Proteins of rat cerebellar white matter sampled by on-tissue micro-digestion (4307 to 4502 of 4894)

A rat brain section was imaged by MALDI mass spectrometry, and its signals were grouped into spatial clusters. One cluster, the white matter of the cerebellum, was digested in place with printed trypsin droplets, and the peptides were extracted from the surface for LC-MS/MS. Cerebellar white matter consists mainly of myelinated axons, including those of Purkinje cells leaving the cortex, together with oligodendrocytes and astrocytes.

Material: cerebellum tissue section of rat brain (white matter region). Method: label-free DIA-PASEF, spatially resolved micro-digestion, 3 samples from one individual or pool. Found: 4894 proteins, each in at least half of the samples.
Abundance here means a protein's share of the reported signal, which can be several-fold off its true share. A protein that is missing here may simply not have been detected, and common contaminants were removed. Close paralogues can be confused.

Mcam – Cell surface glycoprotein MUC18 [Q9EPF2]: 7.2 ppm
Scaf4 – SR-related and CTD-associated factor 4 [Q63627]: 7.2 ppm, detected in 2 of 3
Ppp6r1 – SAPS domain family, member 1 (Predicted) [A6KNM6]: 7.2 ppm
Gstm2 [A0A8I6A1B0]: 7.1 ppm
Otulin – ubiquitinyl hydrolase 1 [A6JMX8]: 7.1 ppm
Spg7 – Mitochondrial inner membrane m-AAA protease component paraplegin [Q7TT47]: 7.1 ppm, detected in 2 of 3
Nptxr – Neuronal pentraxin receptor [O35764]: 7.1 ppm, detected in 2 of 3
Rab8a – Ras-related protein Rab-8A [P35280]: 7.1 ppm
Igdcc4 – Immunoglobulin superfamily DCC subclass member 4 [A0A8I6ASC6]: 7.1 ppm, detected in 2 of 3
Golgb1 – Golgin B1 [A0A8I5ZUB6]: 7 ppm
Arvcf – Splicing regulator ARVCF [B4F7F3]: 7 ppm
Cog7 – Conserved oligomeric Golgi complex subunit 7 [Q3T1G7]: 7 ppm
Naxd – ATP-dependent (S)-NAD(P)H-hydrate dehydratase [D4AAT7]: 7 ppm
Yif1b – Protein YIF1B [Q6PEC3]: 7 ppm
Cep131 – 5-azacytidine induced gene 1 (Predicted), isoform CRA_a [A6HLA8]: 7 ppm
Cables1 – Cdk5 and Abl enzyme substrate 1 [A0A8I6AIM6]: 7 ppm, detected in 2 of 3
Gatad2a – GATA zinc finger domain containing 2A [A6KA99]: 7 ppm
Mt-nd1 – NADH-ubiquinone oxidoreductase chain 1 [P03889]: 7 ppm
Tmem143 – Transmembrane protein 143 [A0A0G2K513]: 7 ppm
Rims3 – Regulating synaptic membrane exocytosis protein 3 [Q9JIR3]: 7 ppm, detected in 2 of 3
Clcc1 – Chloride channel CLIC-like protein 1 [Q9WU61]: 7 ppm
Rlig1 – RNA ligase 1 [A0A0G2JU14]: 6.9 ppm, detected in 2 of 3
Irgm – Immunity-related GTPase family M protein [Q6AYC2]: 6.9 ppm
Lama5 – Laminin subunit alpha 5 [A0A8I6A4V6]: 6.9 ppm
Prpf31 – U4/U6 small nuclear ribonucleoprotein Prp31 [A6KS26]: 6.9 ppm
Ddx3y – RNA helicase [C9WPN2]: 6.9 ppm
Afap1 – Actin filament-associated protein 1 [Q8VH46]: 6.9 ppm
Mrpl46 – Large ribosomal subunit protein mL46 [Q5RK00]: 6.9 ppm
Spns1 – Protein spinster homolog 1 [Q2YDU8]: 6.9 ppm
Mylk – Myosin light chain kinase, smooth muscle [A0A8I6A5J5]: 6.9 ppm
Sap18 – Histone deacetylase complex subunit SAP18 [A6KHC9]: 6.9 ppm
Snap47 – Synaptosomal-associated protein 47 [Q6P6S0]: 6.9 ppm
Ppfibp1 – PPFIA binding protein 1 [A0A8I6AGP2]: 6.8 ppm, detected in 2 of 3
Snx25 – Sorting nexin 25 [A0A8I5ZS17]: 6.8 ppm, detected in 2 of 3
Spats2 – Spermatogenesis associated, serine-rich 2 [A0A8I6AE83]: 6.8 ppm, detected in 2 of 3
Zc3h15 – Zinc finger CCCH domain-containing protein 15 [Q6U6G5]: 6.8 ppm, detected in 2 of 3
Inpp5e – Phosphatidylinositol polyphosphate 5-phosphatase type IV [Q9WVR1]: 6.8 ppm
Nup62 – Nuclear pore glycoprotein p62 [P17955]: 6.8 ppm
Tbrg4 – FAST kinase domain-containing protein 4 [Q5M9G9]: 6.8 ppm
Pcdh10 – Protocadherin 10 [A0A8I5YC59]: 6.8 ppm
Rcbtb1 – RCC1 and BTB domain containing protein 1 [A0A0G2JU79]: 6.8 ppm
Ddx50 – RNA helicase [A0A8I6AUH3]: 6.8 ppm
P4htm – Transmembrane prolyl 4-hydroxylase [A6I372]: 6.7 ppm
F2 – Prothrombin [P18292]: 6.7 ppm, detected in 2 of 3
Mre11 – Double-strand break repair protein MRE11 [Q9JIM0]: 6.7 ppm
Tprkb – EKC/KEOPS complex subunit Tprkb [Q5PQR8]: 6.7 ppm
Pon1 – Serum paraoxonase/arylesterase 1 [P55159]: 6.7 ppm
Rpap1 – RNA polymerase II-associated protein 1 [Q3T1I9]: 6.7 ppm
Col6a2 – Collagen alpha-2(VI) chain [A0A8I6ALT7]: 6.7 ppm
Ubp1 – Upstream-binding protein 1 [A0A8I6GFC7]: 6.7 ppm
Tgfbrap1 – Transforming growth factor, beta receptor associated protein 1 [A0A0G2JV19]: 6.7 ppm, detected in 2 of 3
Rusf1 – RUS family member 1 [Q499P8]: 6.7 ppm, detected in 2 of 3
Cnst – Consortin, connexin sorting protein [A0A8I5ZKG8]: 6.7 ppm
Cdh20 – Cadherin-20 [Q5DWV1]: 6.7 ppm
Gspt2 – G1 to S phase transition 2 [A0A096MJE3]: 6.7 ppm
Ybx1 – Y-box-binding protein 1 [P62961]: 6.6 ppm
Ctu2 – Cytoplasmic tRNA 2-thiolation protein 2 [Q3B7U4]: 6.6 ppm
Rngtt – mRNA-capping enzyme [A6IIL6]: 6.6 ppm, detected in 2 of 3
Specc1l – Cytospin-A [Q2KN99]: 6.6 ppm
Bcar3 – Breast cancer anti-estrogen resistance protein 3 homolog [D3ZAZ5]: 6.6 ppm, detected in 2 of 3
Rcbtb2 – RCC1 and BTB domain-containing protein 2 [Q6P798]: 6.6 ppm
Tbc1d5 – TBC1 domain family member 5 [A0A0G2K712]: 6.6 ppm
Pcm1 – Pericentriolar material 1 [A0A0G2K0X1]: 6.6 ppm, detected in 2 of 3
Zw10 – Centromere/kinetochore protein zw10 homolog [Q4V8C2]: 6.6 ppm
Coq7 – NADPH-dependent 3-demethoxyubiquinone 3-hydroxylase, mitochondrial [Q63619]: 6.6 ppm
Kiaa1549 – KIAA1549 homolog [D3Z9D0]: 6.6 ppm
Parva – Alpha-parvin [Q9HB97]: 6.6 ppm
Prorsd1 – PrdX deacylase domain-containing protein 1 [A6JQB4]: 6.6 ppm, detected in 2 of 3
Smtn – Smoothelin [A0A8I6AH70]: 6.6 ppm, detected in 2 of 3
Mrtfb – Myocardin related transcription factor B [A0A8I6A614]: 6.6 ppm, detected in 2 of 3
Zfand2b – AN1-type zinc finger protein 2B [Q4KLG9]: 6.6 ppm
Rars2 – Probable arginine--tRNA ligase, mitochondrial [B0BNA3]: 6.5 ppm, detected in 2 of 3
Tph2 – Tryptophan 5-hydroxylase 2 [Q8CGU9]: 6.5 ppm, detected in 2 of 3
L3hypdh – trans-L-3-hydroxyproline dehydratase [A6HC29]: 6.5 ppm, detected in 2 of 3
Bmpr1a – Bone morphogenetic protein receptor type-1A [Q78EA7]: 6.5 ppm
Entpd5 – Ectonucleoside triphosphate diphosphohydrolase 5 [Q6P6S9]: 6.5 ppm
Pcdh17 – Protocadherin 17 [A0A8I5ZZ04]: 6.5 ppm
Hm13 – MCTS family member 2 [A0A8I6A6G8]: 6.5 ppm, detected in 2 of 3
Rpa1 – Replication protein A subunit [A0A0G2KAT3]: 6.5 ppm
Txndc15 – Thioredoxin domain-containing protein 15 [Q5BJT4]: 6.5 ppm, detected in 2 of 3
Rbks – Ribokinase [A0A8I6G4T5]: 6.5 ppm, detected in 2 of 3
Pafah2 – Platelet-activating factor acetylhydrolase 2, cytoplasmic [P83006]: 6.5 ppm
Adprh – ADP-ribosylhydrolase ARH1 [Q02589]: 6.5 ppm, detected in 2 of 3
Nhsl1 – NHS-like 1 [A0A0G2JZL4]: 6.5 ppm
Rims4 – Regulating synaptic membrane exocytosis protein 4 [Q8CIX1]: 6.5 ppm, detected in 2 of 3
Fkbp5 [A0A8I5ZX46]: 6.5 ppm, detected in 2 of 3
Pcid2 – PCI domain-containing protein 2 [A0A8I5ZTF8]: 6.5 ppm
Trak2 – Trafficking kinesin-binding protein 2 [Q8R2H7]: 6.5 ppm
Dync2h1 – Cytoplasmic dynein 2 heavy chain 1 [Q9JJ79]: 6.5 ppm, detected in 2 of 3
Ns5atp4 – RCG62794, isoform CRA_a [A0A8I6GL14]: 6.5 ppm
Fcho2 – F-BAR domain only protein 2 [D3ZYR1]: 6.5 ppm
Mospd2 – Motile sperm domain-containing protein 2 [A0A0G2K8D1]: 6.5 ppm
Mcat – Malonyl-CoA-acyl carrier protein transacylase [D3ZPF2]: 6.5 ppm
Tsen34 – tRNA-splicing endonuclease subunit Sen34 [A0A0G2K071]: 6.5 ppm
Hdgfl2 – Hepatoma-derived growth factor-related protein 2 [Q925G1]: 6.4 ppm
Rab27b – Ras-related protein Rab-27B [Q99P74]: 6.4 ppm
Snrnp27 – U4/U6.U5 small nuclear ribonucleoprotein 27 kDa protein [A6IAY9]: 6.4 ppm
Mettl26 – Methyltransferase-like 26 [Q497C3]: 6.4 ppm
Rrm2b – ribonucleoside-diphosphate reductase [A6HR51]: 6.4 ppm, detected in 2 of 3
Cog4 – Conserved oligomeric Golgi complex subunit 4 [A6IZ72]: 6.4 ppm
Prag1 – Inactive tyrosine-protein kinase PRAG1 [D3ZMK9]: 6.4 ppm, detected in 2 of 3
Smug1 – Single-strand selective monofunctional uracil-DNA glycosylase [Q811Q1]: 6.4 ppm, detected in 2 of 3
RGD1309362 – Interferon-gamma-inducible GTPase Ifgga1 protein [Q4V797]: 6.4 ppm, detected in 2 of 3
Mrpl53 – Large ribosomal subunit protein mL53 [B2RYW4]: 6.4 ppm
Papss2 – 3'-phosphoadenosine 5'-phosphosulfate synthase 2 [B5DFH4]: 6.4 ppm
Usp13 – Ubiquitin carboxyl-terminal hydrolase [A6IHR3]: 6.4 ppm, detected in 2 of 3
Mfap1al1 – Microfibrillar-associated protein 1A like 1 [A0A8I5ZMN0]: 6.4 ppm
Astn1 – Astrotactin 1 [A0A8I5ZN05]: 6.3 ppm
Pigk – GPI-anchor transamidase [A0A8I5Y6Z7]: 6.3 ppm
Rtkn – Rhotekin [Q6V7V2]: 6.3 ppm
Pak5 – Serine/threonine-protein kinase PAK 5 [D4A280]: 6.3 ppm
Kank2 – KN motif and ankyrin repeat domain-containing protein 2 [D3ZD05]: 6.3 ppm
Ark2n – Arkadia (RNF111) N-terminal like PKA signaling regulator 2N [A0A8I6GF24]: 6.3 ppm, detected in 2 of 3
Dock3 – Dedicator of cyto-kinesis 3 [A0A8I6GLI7]: 6.3 ppm
Rasa4 [A0A8I6GM45]: 6.3 ppm, detected in 2 of 3
Fermt3 – Similar to cDNA sequence BC032204 (Predicted) [A6HZN0]: 6.3 ppm
Iqcb1 – IQ calmodulin-binding motif-containing protein 1 [A0A8I5ZLP5]: 6.3 ppm
Zng1 – Zinc-regulated GTPase metalloprotein activator 1 [Q99MB4]: 6.3 ppm
Reep6 – Receptor expression-enhancing protein 6 [Q5XI60]: 6.3 ppm
Slc7a10 – Solute carrier family 7 (Cationic amino acid transporter, y+ system), member 10, isoform CRA_b [A1L115]: 6.3 ppm
Akap17a – LOC288526 protein [B2RYB9]: 6.3 ppm
Anxa1 – Annexin A1 [P07150]: 6.3 ppm
Lmtk3 – non-specific serine/threonine protein kinase [F1LSB5]: 6.3 ppm
Larp4 – La ribonucleoprotein 4 [A0A8I5ZLN6]: 6.2 ppm, detected in 2 of 3
Plin3 – Perilipin [A0A8I6A147]: 6.2 ppm, detected in 2 of 3
Psmg3 – RCG42703, isoform CRA_a [A6K1T8]: 6.2 ppm
Ulk1 – Serine/threonine-protein kinase [A6J290]: 6.2 ppm
Usp19 – Ubiquitin carboxyl-terminal hydrolase 19 [Q6J1Y9]: 6.2 ppm
ENSRNOG00000063707 – Ig-like domain-containing protein [A0A8I5Y662]: 6.2 ppm
Dennd4c – DENN domain containing 4C [A0A0G2K089]: 6.2 ppm
Inip – SOSS complex subunit C [A0A8I5ZKB5]: 6.1 ppm
Igsf9b – Protein turtle homolog B [D3ZB51]: 6.1 ppm, detected in 2 of 3
Mrps35 – Mitochondrial ribosomal protein S35 (Predicted) [A6IN39]: 6.1 ppm
Spag7 – Sperm-associated antigen 7 [A6HG90]: 6.1 ppm
Rgs10 – Regulator of G-protein signaling 10 [P49806]: 6.1 ppm
Tbl1xr1 – F-box-like/WD repeat-containing protein TBL1XR1 [A6IHE1]: 6.1 ppm
Vps8 – Vacuolar protein sorting-associated protein 8 homolog [A0A8I6AEY8]: 6.1 ppm
Col4a6 – Collagen type IV alpha 6 chain [A0A0G2K601]: 6.1 ppm
Msh2 – DNA mismatch repair protein Msh2 [P54275]: 6.1 ppm, detected in 2 of 3
Tmem30a – Cell cycle control protein 50A [Q6AY41]: 6.1 ppm, detected in 2 of 3
Cert1 – Ceramide transfer protein [A6I509]: 6.1 ppm
Prkaa2 – 5'-AMP-activated protein kinase catalytic subunit alpha-2 [Q09137]: 6 ppm, detected in 2 of 3
Abl1 – non-specific protein-tyrosine kinase [A6JU30]: 6 ppm, detected in 2 of 3
Cep43 – Centrosomal protein 43 [Q4V7C1]: 6 ppm
Ttc39c – Tetratricopeptide repeat protein 39C [Q0VGK2]: 6 ppm
Clcn3 – H(+)/Cl(-) exchange transporter 3 [P51792]: 6 ppm
Slc25a19 – Mitochondrial thiamine pyrophosphate carrier [Q6AYL0]: 6 ppm
Aass – Alpha-aminoadipic semialdehyde synthase, mitochondrial [A2VCW9]: 6 ppm, detected in 2 of 3
Meak7 – MTOR-associated protein MEAK7 [D4A255]: 6 ppm, detected in 2 of 3
Fig4 – FIG4 phosphoinositide 5-phosphatase [A0A8I6ADY9]: 6 ppm, detected in 2 of 3
Yod1 – Ubiquitin thioesterase OTU1 [Q32Q05]: 6 ppm
Set – Protein SET [Q63945]: 6 ppm
Tbc1d25 – TBC1 domain family, member 25 [A0A8I6ALA8]: 6 ppm
Mbd3 – Methyl-CpG binding domain protein 3 [A0A8I6ANN7]: 6 ppm, detected in 2 of 3
Sap30bp – SAP30 binding protein [A0A8I5ZR14]: 5.9 ppm
Rgs7bp – Regulator of G-protein signaling 7-binding protein [Q5FVH8]: 5.9 ppm
Asphd2 – Aspartate beta-hydroxylase domain-containing protein 2 [Q5HZW3]: 5.9 ppm
Ca3 – Carbonic anhydrase 3 [P14141]: 5.9 ppm
Rad50 – DNA repair protein RAD50 [Q9JIL8]: 5.9 ppm, detected in 2 of 3
Steap3 – Metalloreductase STEAP3 [Q5RKL5]: 5.9 ppm, detected in 2 of 3
Stk3 – Serine/threonine-protein kinase 3 [O54748]: 5.9 ppm, detected in 2 of 3
Ogfr – Opioid growth factor receptor [Q9QXY4]: 5.9 ppm
Tsr2 – Pre-rRNA-processing protein TSR2 homolog [A0A8I5ZLR7]: 5.9 ppm, detected in 2 of 3
Cmip – C-Maf-inducing protein [A6IZH3]: 5.9 ppm
Zmat2 – Zinc finger, matrin type 2 [A0A8I6AB48]: 5.9 ppm, detected in 2 of 3
Ylpm1 – YLP motif-containing protein 1 [P0CB49]: 5.9 ppm
Stk32c – Serine/threonine-protein kinase 32C [A6HXA9]: 5.9 ppm, detected in 2 of 3
Sanbr – SANT and BTB domain regulator of class switch recombination [A1A5R8]: 5.8 ppm
Fam114a1 – Family with sequence similarity 114, member A1 [A0A8I5ZXD6]: 5.8 ppm
Lsg1 – Large subunit GTPase 1 homolog [Q5BJT6]: 5.8 ppm, detected in 2 of 3
Arhgef6 – Rho guanine nucleotide exchange factor 6 [Q5XXR3]: 5.8 ppm
Cavin3 – Caveolae-associated protein 3 [Q9Z1H9]: 5.8 ppm
Mrpl39 – Mitochondrial ribosomal protein L39 [A0A8I6A9P7]: 5.8 ppm
Prrc2b – Proline-rich coiled-coil 2B [D3ZY45]: 5.8 ppm
Lamtor2 – Late endosomal/lysosomal adaptor, MAPK and MTOR activator 2 [A0A1B0GWT7]: 5.7 ppm
Mrpl37 – Large ribosomal subunit protein mL37 [Q6AXT0]: 5.7 ppm
Cwc27 – Spliceosome-associated protein CWC27 homolog [Q5XIB2]: 5.7 ppm
Ring1 – E3 ubiquitin-protein ligase RING1 [Q6MGB6]: 5.7 ppm
Thoc2 – THO complex subunit 2 [A0A0G2K8V3]: 5.7 ppm, detected in 2 of 3
Sipa1l1 – Signal-induced proliferation-associated 1-like protein 1 [O35412]: 5.7 ppm, detected in 2 of 3
Tulp3 – Tubby-like protein [A6IM03]: 5.7 ppm, detected in 2 of 3
Cmtm4 – RCG39103 [A6JXV9]: 5.7 ppm, detected in 2 of 3
Fahd1 – Oxaloacetate tautomerase FAHD1, mitochondrial [Q6AYQ8]: 5.7 ppm
Cherp – Calcium homeostasis endoplasmic reticulum protein [A0A8I6A953]: 5.7 ppm, detected in 2 of 3
Stx2 – Syntaxin-2 [P50279]: 5.6 ppm, detected in 2 of 3
Mertk – Tyrosine-protein kinase Mer [P57097]: 5.6 ppm, detected in 2 of 3
Guf1 – GTP binding elongation factor GUF1 [A0A8I6AG47]: 5.6 ppm
Reep3 – Receptor accessory protein 3 [A0A8I5ZZG2]: 5.6 ppm, detected in 2 of 3
Pik3r1 – Phosphatidylinositol 3-kinase regulatory subunit alpha [Q63787]: 5.6 ppm, detected in 2 of 3
Ebna1bp2 – EBNA1 binding protein 2 [M0R7R4]: 5.6 ppm
Abcb6 – ATP-binding cassette sub-family B member 6 [O70595]: 5.6 ppm
Mrps18b – Small ribosomal subunit protein mS40 [A0A0G2JUQ9]: 5.6 ppm, detected in 2 of 3
Ngly1 – Peptide-N(4)-(N-acetyl-beta-glucosaminyl)asparagine amidase [Q5XI55]: 5.6 ppm
Coil – Coilin [A0A8I5ZU31]: 5.6 ppm
Pum1 – Pumilio homolog 1 [D3Z8L5]: 5.6 ppm
Gpaa1 – Glycosylphosphatidylinositol anchor attachment 1 [A0A8I6A119]: 5.6 ppm, detected in 2 of 3